# SCC3, Sister-chromatid cohesion protein 3 in Arabidopsis thaliana

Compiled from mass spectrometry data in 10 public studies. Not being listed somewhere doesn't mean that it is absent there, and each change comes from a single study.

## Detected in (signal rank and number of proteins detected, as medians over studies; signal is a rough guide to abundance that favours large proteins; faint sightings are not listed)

root; #2900 of 7600 (3 studies, 2200 to 5200)
leaf; #1900 of 3100 (1 study)
seedling; #2600 of 4000 (2 studies, 2000 to 3200)
seed; #4100 of 7800 (1 study)
whole plant; #5100 of 10000 (1 study)

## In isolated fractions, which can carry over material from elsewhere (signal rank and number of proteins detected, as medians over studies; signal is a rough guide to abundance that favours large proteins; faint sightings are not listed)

leaf nuclei, nuclear extract; #330 of 1600 (1 study)

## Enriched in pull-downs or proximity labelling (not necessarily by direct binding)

GFP-trap pull-downs from nuclei of Arabidopsis thaliana shoot tissue | CHR4 pull-down vs YFP alone | 4-fold (n=3)